Title: MCM7 DNA replication licensing factor MCM7 in Sus scrofa

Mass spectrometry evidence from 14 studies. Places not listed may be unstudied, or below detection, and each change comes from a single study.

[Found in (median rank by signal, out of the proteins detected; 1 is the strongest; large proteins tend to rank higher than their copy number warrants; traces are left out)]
- granulosa cells [rank 84 of 3100 (1 study)]
- IPEC-J2 cells [rank 200 of 2000 (1 study)]
- IPEC-J2 cells (Sus scrofa with Salmonella enterica) [rank 220 of 2100 (1 study)]
- pancreatic ductal organoids [rank 750 of 8300 (1 study)]
- pancreas [rank 700 of 6000 (1 study)]
- anterior pituitary cells [rank 760 of 6400 (1 study)]
- artery [rank 460 of 2100 (1 study)]
- airway leukocytes [rank 860 of 2400 (1 study)]
- liver [rank 1600 of 5600 (1 study)]
- ileum [rank 1200 of 3300 (1 study)]
- jejunum (Sus scrofa domesticus with Porcine epidemic diarrhea virus) [rank 840 of 1300 (1 study)]
- longissimus dorsi muscle [rank 1800 of 5100 (1 study)]
- proximal colon [rank 1600 of 3500 (1 study)]
- breast [rank 1400 of 2200 (1 study)]
- cecum [rank 1900 of 3500 (1 study)]
- distal colon [rank 1900 of 3200 (1 study)]
- lung [rank 3100 of 6100 (1 study)]
- endometrium [rank 3300 of 5100 (1 study)]
- pituitary gland [rank 4400 of 6400 (1 study)]

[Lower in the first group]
- 6 months vs 0 months old, large-body Lijiang pigs, in longissimus dorsi muscle of large-body Lijiang pigs: 2.4x (n=3)
- 6 months vs 0 months old, small-body Lijiang pigs, in longissimus dorsi muscle of small-body Lijiang pigs: 1.6x (n=3)